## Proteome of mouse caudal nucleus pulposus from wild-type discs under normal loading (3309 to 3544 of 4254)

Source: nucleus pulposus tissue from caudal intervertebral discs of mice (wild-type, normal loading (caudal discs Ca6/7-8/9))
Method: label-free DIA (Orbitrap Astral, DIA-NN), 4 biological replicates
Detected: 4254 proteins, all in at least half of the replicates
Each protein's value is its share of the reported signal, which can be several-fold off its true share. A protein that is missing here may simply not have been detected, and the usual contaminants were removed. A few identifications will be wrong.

3309. Ppwd1 (Peptidylprolyl isomerase domain and WD repeat-containing protein 1); 7.8 ppm
3310. Fam98a (Protein FAM98A); 7.8 ppm
3311. Guf1 (Translation factor Guf1, mitochondrial); 7.7 ppm, detected in 2 of 4
3312. Apoo (MICOS complex subunit Mic26); 7.7 ppm, detected in 3 of 4
3313. Ckmt2 (Creatine kinase S-type, mitochondrial); 7.7 ppm
3314. Clk1 (Dual specificity protein kinase CLK1); 7.7 ppm
3315. Mfap1a/Mfap1b (Microfibrillar-associated protein 1A); 7.7 ppm
3316. Grk2 (Beta-adrenergic receptor kinase 1); 7.7 ppm
3317. Dcaf8 (DDB1- and CUL4-associated factor 8); 7.7 ppm
3318. Eps15 (Epidermal growth factor receptor substrate 15); 7.7 ppm, detected in 3 of 4
3319. Wapl (Wings apart-like protein homolog); 7.7 ppm
3320. Lrrc8d (Volume-regulated anion channel subunit LRRC8D); 7.7 ppm
3321. Tut4 (Terminal uridylyltransferase 4); 7.7 ppm, detected in 3 of 4
3322. Arhgap32 (Rho GTPase-activating protein 32); 7.7 ppm
3323. Fkbp8 (Peptidyl-prolyl cis-trans isomerase FKBP8); 7.7 ppm
3324. Sympk (Symplekin); 7.7 ppm, detected in 2 of 4
3325. Pard3b (Partitioning defective 3 homolog B); 7.6 ppm
3326. Atxn2l (Ataxin-2-like protein); 7.6 ppm
3327. Slc1a5 (Neutral amino acid transporter B(0)); 7.6 ppm, detected in 3 of 4
3328. Las1l (Ribosomal biogenesis protein LAS1L); 7.6 ppm
3329. Znf592 (Zinc finger protein 592); 7.6 ppm
3330. Trip12 (E3 ubiquitin-protein ligase TRIP12); 7.6 ppm
3331. Tap1 (Antigen peptide transporter 1); 7.6 ppm
3332. Wdr33 (pre-mRNA 3' end processing protein WDR33); 7.6 ppm
3333. Tyw1 (S-adenosyl-L-methionine-dependent tRNA 4-demethylwyosine synthase TYW1); 7.6 ppm, detected in 3 of 4
3334. Ankrd35 (Ankyrin repeat domain 35); 7.6 ppm, detected in 2 of 4
3335. Rrm1 (Ribonucleoside-diphosphate reductase large subunit); 7.6 ppm
3336. Pelp1 (Proline-, glutamic acid- and leucine-rich protein 1); 7.6 ppm
3337. Des (Desmin); 7.6 ppm, detected in 3 of 4
3338. Nckipsd (NCK-interacting protein with SH3 domain); 7.6 ppm
3339. Gpr108 (Protein GPR108); 7.6 ppm, detected in 3 of 4
3340. Ank1 (Ankyrin-1); 7.6 ppm, detected in 3 of 4
3341. Thtpa (Thiamine-triphosphatase); 7.6 ppm
3342. Frmd4b (FERM domain-containing protein 4B); 7.6 ppm
3343. Csrp3 (Cysteine and glycine-rich protein 3); 7.6 ppm
3344. Calcoco1 (Calcium-binding and coiled-coil domain-containing protein 1); 7.5 ppm, detected in 3 of 4
3345. Ythdc2 (3'-5' RNA helicase YTHDC2); 7.5 ppm
3346. Akap11 (A kinase (PRKA) anchor protein 11); 7.5 ppm
3347. Acox1 (Peroxisomal acyl-coenzyme A oxidase 1); 7.5 ppm
3348. Gle1 (mRNA export factor GLE1); 7.5 ppm
3349. Kat7 (Histone acetyltransferase KAT7); 7.5 ppm
3350. Clptm1 (Putative lipid scramblase CLPTM1); 7.5 ppm
3351. Irak2 (Interleukin-1 receptor-associated kinase-like 2); 7.5 ppm
3352. Hdac3 (Histone deacetylase 3); 7.5 ppm, detected in 3 of 4
3353. Akap8l (A-kinase anchor protein 8-like); 7.5 ppm
3354. Fhip1b (FHF complex subunit HOOK-interacting protein 1B); 7.5 ppm
3355. Yipf3 (Protein YIPF3); 7.5 ppm, detected in 3 of 4
3356. Ip6k1 (Inositol hexakisphosphate kinase 1); 7.5 ppm
3357. Clpx (ATP-dependent clpX-like chaperone, mitochondrial); 7.5 ppm
3358. Nelfe (Negative elongation factor E); 7.4 ppm
3359. Mindy3 (Ubiquitin carboxyl-terminal hydrolase MINDY-3); 7.4 ppm
3360. Clptm1l (Lipid scramblase CLPTM1L); 7.4 ppm
3361. Arid1b (AT-rich interactive domain-containing protein 1B); 7.4 ppm
3362. Bphl (Serine hydrolase BPHL); 7.4 ppm, detected in 3 of 4
3363. Mapk8 (Mitogen-activated protein kinase 8); 7.4 ppm, detected in 3 of 4
3364. Ampd1 (AMP deaminase 1); 7.4 ppm, detected in 3 of 4
3365. IntS13 (Integrator complex subunit 13); 7.4 ppm
3366. Kif1c (Kinesin-like protein KIF1C); 7.4 ppm
3367. Atg13 (Autophagy-related protein 13); 7.4 ppm, detected in 3 of 4
3368. Caskin1 (Caskin-1); 7.3 ppm, detected in 3 of 4
3369. Ldlrap1 (Low density lipoprotein receptor adapter protein 1); 7.3 ppm
3370. Sbf2 (Myotubularin-related protein 13); 7.3 ppm, detected in 3 of 4
3371. Klhdc2 (Kelch domain-containing protein 2); 7.3 ppm, detected in 3 of 4
3372. Ankrd28 (Serine/threonine-protein phosphatase 6 regulatory ankyrin repeat subunit A); 7.3 ppm
3373. Ercc4 (DNA repair endonuclease XPF); 7.3 ppm, detected in 3 of 4
3374. Adamtsl4 (ADAMTS-like protein 4); 7.3 ppm
3375. Tfip11 (Tuftelin-interacting protein 11); 7.3 ppm
3376. RO60 (RNA-binding protein Ro60); 7.3 ppm
3377. Tmem59 (Transmembrane protein 59); 7.3 ppm, detected in 3 of 4
3378. Aqr (RNA helicase aquarius); 7.3 ppm, detected in 3 of 4
3379. Aup1 (Lipid droplet-regulating VLDL assembly factor AUP1); 7.3 ppm, detected in 3 of 4
3380. Ranbp3l (Ran-binding protein 3-like); 7.3 ppm
3381. Mcmbp (Mini-chromosome maintenance complex-binding protein); 7.2 ppm
3382. Abcf2 (ATP-binding cassette sub-family F member 2); 7.2 ppm
3383. Amph (Amphiphysin); 7.2 ppm, detected in 3 of 4
3384. Ubr3 (E3 ubiquitin-protein ligase UBR3); 7.2 ppm
3385. Ints8 (Integrator complex subunit 8); 7.2 ppm
3386. Sqstm1 (Sequestosome-1); 7.2 ppm
3387. Dcaf1 (DDB1- and CUL4-associated factor 1); 7.2 ppm
3388. Mycbp2 (E3 ubiquitin-protein ligase MYCBP2); 7.2 ppm
3389. Ndufa9 (NADH dehydrogenase [ubiquinone] 1 alpha subcomplex subunit 9, mitochondrial); 7.2 ppm
3390. Usp19 (Ubiquitin carboxyl-terminal hydrolase 19); 7.2 ppm
3391. Anapc1 (Anaphase-promoting complex subunit 1); 7.1 ppm
3392. Saal1 (Protein SAAL1); 7.1 ppm, detected in 3 of 4
3393. Dnajc7 (DnaJ homolog subfamily C member 7); 7.1 ppm
3394. Ccl9 (C-C motif chemokine 9); 7.1 ppm
3395. Eef2k (Eukaryotic elongation factor 2 kinase); 7.1 ppm
3396. Ifi211/Ifi205a (Interferon-activable protein 211); 7.1 ppm
3397. Pspc1 (Paraspeckle component 1); 7.1 ppm, detected in 3 of 4
3398. Abcd3 (ATP-binding cassette sub-family D member 3); 7.1 ppm, detected in 3 of 4
3399. Birc2 (Baculoviral IAP repeat-containing protein 2); 7.1 ppm, detected in 3 of 4
3400. Lamb3 (Laminin subunit beta-3); 7.1 ppm
3401. Zc3h7a (Zinc finger CCCH type containing 7 A); 7.1 ppm, detected in 2 of 4
3402. Usp24 (Ubiquitin carboxyl-terminal hydrolase 24); 7 ppm
3403. Casp12 (Caspase-12); 7 ppm
3404. Acap2 (Arf-GAP with coiled-coil, ANK repeat and PH domain-containing protein 2); 7 ppm
3405. Lmbrd2 (G-protein coupled receptor-associated protein LMBRD2); 7 ppm
3406. Cnot1 (CCR4-NOT transcription complex subunit 1); 7 ppm, detected in 3 of 4
3407. Morf4l2 (Mortality factor 4-like protein 2); 7 ppm, detected in 3 of 4
3408. Arl15 (ADP-ribosylation factor-like protein 15); 7 ppm
3409. L2hgdh (L-2-hydroxyglutarate dehydrogenase, mitochondrial); 7 ppm
3410. Map3k4 (Mitogen-activated protein kinase kinase kinase 4); 7 ppm, detected in 3 of 4
3411. Cwc22 (Pre-mRNA-splicing factor CWC22 homolog); 7 ppm
3412. Fahd2a (Oxaloacetate tautomerase Fahd2a, mitochondrial); 7 ppm
3413. Tsc1 (Hamartin); 6.9 ppm
3414. Cdc73 (Parafibromin); 6.9 ppm, detected in 3 of 4
3415. Sparc (SPARC); 6.9 ppm
3416. Carns1 (Carnosine synthase 1); 6.9 ppm
3417. Bcr (Breakpoint cluster region protein); 6.9 ppm
3418. Ehbp1l1 (EH domain-binding protein 1-like protein 1); 6.9 ppm
3419. Polr1c (DNA-directed RNA polymerases I and III subunit RPAC1); 6.9 ppm, detected in 3 of 4
3420. Arhgef11 (Rho guanine nucleotide exchange factor (GEF) 11); 6.9 ppm
3421. Ikbip (Inhibitor of nuclear factor kappa-B kinase-interacting protein); 6.9 ppm
3422. Cnpy2 (Protein canopy homolog 2); 6.9 ppm
3423. Fbxo45 (F-box/SPRY domain-containing protein 1); 6.9 ppm
3424. Pom121 (Nuclear envelope pore membrane protein POM 121); 6.9 ppm, detected in 3 of 4
3425. Myo18b (Myosin XVIIIb); 6.8 ppm
3426. Iws1 (Protein IWS1 homolog); 6.8 ppm, detected in 3 of 4
3427. Plxdc2 (Plexin domain-containing protein 2); 6.8 ppm, detected in 3 of 4
3428. Cant1 (Soluble calcium-activated nucleotidase 1); 6.8 ppm, detected in 2 of 4
3429. Rrs1 (Ribosome biogenesis regulatory protein homolog); 6.8 ppm
3430. Dlst (Dihydrolipoyllysine-residue succinyltransferase component of 2-oxoglutarate dehydrogenase complex, mitochondrial); 6.8 ppm
3431. Hmgb2 (High mobility group protein B2); 6.8 ppm, detected in 2 of 4
3432. Birc6 (Dual E2 ubiquitin-conjugating enzyme/E3 ubiquitin-protein ligase BIRC6); 6.8 ppm
3433. Ap4m1 (AP-4 complex subunit mu-1); 6.8 ppm, detected in 3 of 4
3434. Dhrs7b (Dehydrogenase/reductase SDR family member 7B); 6.8 ppm, detected in 3 of 4
3435. Bet1l (BET1-like protein); 6.7 ppm, detected in 3 of 4
3436. Slc37a4 (Solute carrier family 37 (glucose-6-phosphate transporter), member 4); 6.7 ppm
3437. Trmt6 (tRNA (adenine(58)-N(1))-methyltransferase non-catalytic subunit TRM6); 6.7 ppm
3438. Csnk1e (Casein kinase I isoform epsilon); 6.7 ppm
3439. Dapk3 (Death-associated protein kinase 3); 6.7 ppm, detected in 3 of 4
3440. Armcx2 (Armadillo repeat-containing X-linked protein 2); 6.7 ppm
3441. Oard1 (ADP-ribose glycohydrolase OARD1); 6.7 ppm, detected in 3 of 4
3442. Neu1 (Sialidase-1); 6.7 ppm
3443. Dcaf5 (DDB1- and CUL4-associated factor 5); 6.7 ppm
3444. Tbc1d24 (TBC1 domain family member 24); 6.7 ppm, detected in 3 of 4
3445. Mical3 ([F-actin]-monooxygenase MICAL3); 6.7 ppm
3446. Fam135a (Protein FAM135A); 6.7 ppm
3447. Cox4i1 (Cytochrome c oxidase subunit 4 isoform 1, mitochondrial); 6.6 ppm
3448. Smcr8 (Guanine nucleotide exchange protein SMCR8); 6.6 ppm
3449. Zfyve21 (Zinc finger FYVE domain-containing protein 21); 6.6 ppm
3450. Nudt17 (m7GpppN-mRNA hydrolase NUDT17); 6.6 ppm, detected in 3 of 4
3451. Pogz (Pogo transposable element with ZNF domain); 6.6 ppm
3452. Fbxl20 (F-box/LRR-repeat protein 20); 6.6 ppm
3453. Lactb (Serine beta-lactamase-like protein LACTB, mitochondrial); 6.6 ppm
3454. Pan2 (PAN2-PAN3 deadenylation complex catalytic subunit Pan2); 6.6 ppm
3455. Epha2 (Ephrin type-A receptor 2); 6.6 ppm, detected in 3 of 4
3456. Prmt7 (Protein arginine N-methyltransferase 7); 6.6 ppm, detected in 3 of 4
3457. Nkiras2 (NF-kappa-B inhibitor-interacting Ras-like protein 2); 6.6 ppm
3458. Efhd2 (EF-hand domain-containing protein D2); 6.6 ppm
3459. Nop2 (28S rRNA (cytosine-C(5))-methyltransferase); 6.6 ppm
3460. Mospd2 (Motile sperm domain-containing protein 2); 6.5 ppm
3461. Phyhd1 (Phytanoyl-CoA dioxygenase domain-containing protein 1); 6.5 ppm
3462. Mthfsd (Methenyltetrahydrofolate synthase domain-containing protein); 6.5 ppm
3463. Kidins220 (Kinase D-interacting substrate 220); 6.5 ppm, detected in 3 of 4
3464. Fbp2 (Fructose-1,6-bisphosphatase isozyme 2); 6.5 ppm
3465. Wdr19 (WD repeat-containing protein 19); 6.5 ppm
3466. Fyco1 (FYVE and coiled-coil domain-containing protein 1); 6.5 ppm
3467. Stim2 (Stromal interaction molecule 2); 6.5 ppm
3468. Pxk (PX domain-containing protein kinase-like protein); 6.5 ppm, detected in 3 of 4
3469. Nhs (NHS actin remodeling regulator); 6.5 ppm
3470. Cd248 (Endosialin); 6.4 ppm
3471. Wiz (Protein Wiz); 6.4 ppm
3472. Dtymk (Thymidylate kinase); 6.4 ppm, detected in 2 of 4
3473. Tagln2 (Transgelin-2); 6.4 ppm, detected in 3 of 4
3474. Rab8b (Ras-related protein Rab-8B); 6.4 ppm
3475. Rbm22 (Pre-mRNA-splicing factor RBM22); 6.4 ppm
3476. Psmg2 (Proteasome assembly chaperone 2); 6.4 ppm, detected in 3 of 4
3477. Emc7 (Endoplasmic reticulum membrane protein complex subunit 7); 6.4 ppm
3478. Wdr36 (WD repeat domain 36); 6.4 ppm, detected in 3 of 4
3479. Pitpnm1 (Membrane-associated phosphatidylinositol transfer protein 1); 6.4 ppm
3480. Celsr2 (Cadherin EGF LAG seven-pass G-type receptor 2); 6.3 ppm, detected in 3 of 4
3481. Slc30a7 (Zinc transporter 7); 6.3 ppm, detected in 2 of 4
3482. Tbl2 (Transducin beta-like protein 2); 6.3 ppm
3483. Rps25 (Small ribosomal subunit protein eS25); 6.3 ppm
3484. Ireb2 (Iron-responsive element-binding protein 2); 6.3 ppm
3485. Wdr59 (GATOR2 complex protein WDR59); 6.3 ppm
3486. Hgs (Hepatocyte growth factor-regulated tyrosine kinase substrate); 6.3 ppm, detected in 2 of 4
3487. Scaf4 (SR-related and CTD-associated factor 4); 6.3 ppm, detected in 3 of 4
3488. Ccn3 (CCN family member 3); 6.3 ppm
3489. Rai14 (Ankycorbin); 6.3 ppm
3490. Clcc1 (Chloride channel CLIC-like protein 1); 6.3 ppm
3491. Eloa (Elongin-A); 6.3 ppm
3492. Spp1 (Osteopontin); 6.3 ppm, detected in 3 of 4
3493. Vti1a (Vesicle transport through interaction with t-SNAREs homolog 1A); 6.3 ppm
3494. Golga5 (Golgin subfamily A member 5); 6.3 ppm
3495. Dcxr (L-xylulose reductase); 6.3 ppm, detected in 3 of 4
3496. Rbm10 (RNA-binding protein 10); 6.2 ppm, detected in 3 of 4
3497. Phka2 (Phosphorylase b kinase regulatory subunit alpha, liver isoform); 6.2 ppm
3498. Smad4 (Mothers against decapentaplegic homolog 4); 6.2 ppm
3499. Pcca (Propionyl-CoA carboxylase alpha chain, mitochondrial); 6.2 ppm
3500. Tapt1 (Transmembrane anterior posterior transformation protein 1); 6.2 ppm
3501. Pck2 (Phosphoenolpyruvate carboxykinase [GTP], mitochondrial); 6.2 ppm, detected in 3 of 4
3502. Kif3b (Kinesin-like protein KIF3B); 6.2 ppm, detected in 3 of 4
3503. Hps1 (BLOC-3 complex member HPS1); 6.2 ppm
3504. Senp3 (Sentrin-specific protease 3); 6.2 ppm
3505. Fbxo38 (F-box only protein 38); 6.2 ppm
3506. Map3k20 (Mitogen-activated protein kinase kinase kinase 20); 6.2 ppm, detected in 3 of 4
3507. Nol9 (Polynucleotide 5'-hydroxyl-kinase NOL9); 6.2 ppm
3508. Dph7 (Diphthine methyltransferase); 6.2 ppm
3509. Slc33a1 (Acetyl-coenzyme A transporter 1); 6.2 ppm, detected in 3 of 4
3510. F8a1 (40-kDa huntingtin-associated protein); 6.2 ppm
3511. Crabp2 (Cellular retinoic acid-binding protein 2); 6.1 ppm
3512. Dbt (Lipoamide acyltransferase component of branched-chain alpha-keto acid dehydrogenase complex, mitochondrial); 6.1 ppm
3513. Znf148 (Zinc finger protein 148); 6.1 ppm
3514. Git2 (ARF GTPase-activating protein GIT2); 6.1 ppm
3515. Lig4 (DNA ligase 4); 6.1 ppm
3516. Nt5c (5'(3')-deoxyribonucleotidase, cytosolic type); 6.1 ppm
3517. Ppig (Peptidyl-prolyl cis-trans isomerase G); 6.1 ppm, detected in 2 of 4
3518. Orai1 (Calcium release-activated calcium channel protein 1); 6.1 ppm, detected in 3 of 4
3519. Adck1 (AarF domain-containing protein kinase 1); 6.1 ppm, detected in 3 of 4
3520. Sirpa (Tyrosine-protein phosphatase non-receptor type substrate 1); 6 ppm, detected in 3 of 4
3521. Mgat1 (Alpha-1,3-mannosyl-glycoprotein 2-beta-N-acetylglucosaminyltransferase); 6 ppm
3522. Pdcd11 (Protein RRP5 homolog); 6 ppm
3523. Sergef (Secretion-regulating guanine nucleotide exchange factor); 6 ppm, detected in 3 of 4
3524. Brd3 (Bromodomain-containing protein 3); 6 ppm, detected in 3 of 4
3525. Dglucy (D-glutamate cyclase, mitochondrial); 6 ppm
3526. Stip1 (Stress-induced-phosphoprotein 1); 6 ppm, detected in 3 of 4
3527. Eif2b2 (Translation initiation factor eIF2B subunit beta); 6 ppm
3528. Atrn (Attractin); 6 ppm
3529. Mdk (Midkine); 6 ppm, detected in 3 of 4
3530. Inpp5b (Type II inositol 1,4,5-trisphosphate 5-phosphatase); 5.9 ppm, detected in 2 of 4
3531. Dennd6a (Protein DENND6A); 5.9 ppm, detected in 3 of 4
3532. Ccnk (Cyclin-K); 5.9 ppm, detected in 3 of 4
3533. Trim65 (E3 ubiquitin-protein ligase TRIM65); 5.9 ppm
3534. Mras (Ras-related protein M-Ras); 5.9 ppm, detected in 3 of 4
3535. Atp11a (Phospholipid-transporting ATPase IH); 5.9 ppm
3536. Prkab2 (5'-AMP-activated protein kinase subunit beta-2); 5.9 ppm
3537. Rbm8a (RNA-binding protein 8A); 5.9 ppm, detected in 2 of 4
3538. Cmtm4 (CKLF-like MARVEL transmembrane domain-containing protein 4); 5.9 ppm, detected in 2 of 4
3539. Mbd1 (Methyl-CpG-binding domain protein 1); 5.9 ppm
3540. Igha (Immunoglobulin heavy constant alpha); 5.9 ppm, detected in 2 of 4
3541. Bcl2l1 (Bcl-2-like protein 1); 5.9 ppm
3542. Sh2b1 (SH2B adapter protein 1); 5.8 ppm
3543. Rmdn3 (Regulator of microtubule dynamics protein 3); 5.8 ppm
3544. Dmxl1 (DmX-like protein 1); 5.8 ppm, detected in 3 of 4